== Ifi44l Interferon-induced protein 44-like in Mus musculus [Q9BDB7] ==

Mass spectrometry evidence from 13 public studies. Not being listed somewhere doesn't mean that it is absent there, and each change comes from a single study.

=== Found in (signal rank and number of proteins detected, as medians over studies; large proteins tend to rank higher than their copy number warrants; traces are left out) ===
- RAW264.7 cells (Mus musculus with Streptococcus suis) [no. 840 of 2800 (1 study)]
- kidney glomerulus [no. 2000 of 8800 (1 study)]
- RAW264.7 cells [no. 1600 of 5100 (4 studies, 1300 to 3300)]
- glomerular endothelial cells [no. 2600 of 4000 (1 study)]
- glomerulus [no. 4400 of 7400 (2 studies, 3400 to 5400)]

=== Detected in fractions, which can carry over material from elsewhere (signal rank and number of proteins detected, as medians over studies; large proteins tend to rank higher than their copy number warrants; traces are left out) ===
- MH-S cells, extracellular vesicles [no. 620 of 4300 (1 study)]

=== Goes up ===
- J774.2 mouse macrophage cells; Mycobacterium tuberculosis infection (MOI 5, 24 h) vs uninfected: 3× (n=3)
- liver of adult male CD2F1 mice; C26 tumour-bearing cachexia vs PBS control, both vehicle-treated: 2× (n=4)
- serum-free conditioned medium of mouse RAW264.7 macrophage cells; DMXAA (4 h) vs DMSO: 1.7× (n=3)
- mouse RAW264.7 macrophage cell line; IFN-γ and LPS (24 h) vs untreated: 4.1× (n=3, technical repeats)
- phagosomes isolated from RAW264.7 mouse macrophages; IFN-γ activation vs resting: 4.5× (n=3)
- RAW264.7-Dox-Cas9 mouse macrophage cells with Cas9 induced by doxycycline; LPS vs untreated, in ROSA control knockout cells: 3.9× (n=3)